# Diethanolamine

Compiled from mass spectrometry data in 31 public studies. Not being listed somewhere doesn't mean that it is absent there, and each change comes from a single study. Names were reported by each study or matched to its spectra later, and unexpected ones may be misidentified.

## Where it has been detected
• liver (Mus musculus)	4 studies
• feces (Homo sapiens)	2 studies
• feces (Mus musculus)	2 studies
• small intestine contents (Mus musculus)	2 studies
• cecum (Mus musculus)	2 studies
• cecal contents (Mus musculus)	2 studies
• uterine fluid (Bos taurus)	1 study
• cultured cells (Candida albicans)	1 study
• milk (Capra hircus)	1 study
• mother bulb (Corydalis yanhusuo)	1 study
• son bulb (Corydalis yanhusuo)	1 study
• larva (Danio rerio)	1 study
• head (Drosophila melanogaster)	1 study
• fruit (Eriobotrya japonica)	1 study
• liver (Homo sapiens)	1 study
• esophagus (Homo sapiens)	1 study
• HEK293 cells (Homo sapiens)	1 study
• blood plasma (Homo sapiens)	1 study
• kidney (Homo sapiens)	1 study
• cecal contents (Mesocricetus auratus)	1 study
• bone marrow (Mus musculus)	1 study
• feces (Mus musculus with Bacteroides acidifaciens)	1 study
• feces (Mus musculus with Clostridia)	1 study
• feces (Mus musculus with Escherichia coli)	1 study
• feces (Mus musculus with Anaerostipes sp.)	1 study
• feces (Mus musculus with Citrobacter portucalensis)	1 study
• cecum (Mus musculus with Escherichia coli)	1 study
• Fh1-/- cells (Mus musculus)	1 study
• cecal contents (Mus musculus with Eggerthella lenta)	1 study
• large intestine contents (Mus musculus)	1 study
• large intestine contents (Mus musculus with Eggerthella lenta)	1 study
• small intestine contents (Mus musculus with Eggerthella lenta)	1 study
• heart (Mus musculus)	1 study
• blood plasma (Mus musculus)	1 study
• blood plasma (Rattus norvegicus)	1 study
• feces (microbial community with Homo sapiens)	1 study